Meis3 (Homeobox protein Meis3) in Mus musculus

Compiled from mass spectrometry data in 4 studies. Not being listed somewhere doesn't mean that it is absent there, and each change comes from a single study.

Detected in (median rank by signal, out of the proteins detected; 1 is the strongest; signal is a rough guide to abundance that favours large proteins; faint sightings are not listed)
- glomeruli  #5300 of 9700 (1 study)
- C2C12 cells  #4600 of 7200 (1 study)

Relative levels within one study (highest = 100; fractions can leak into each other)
- fractions of neural stem cells: nucleus 100, whole 31, cytosol 19

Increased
- Tmed6 knockdown vs control [mouse MIN6 pancreatic beta-cells]: 1.7× (n=4)

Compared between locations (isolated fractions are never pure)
- nucleus vs whole cell input [mouse neural stem cells]: 3.2× higher (n=4)
- nucleus vs cytosol [mouse neural stem cells]: 5.1× higher (n=4)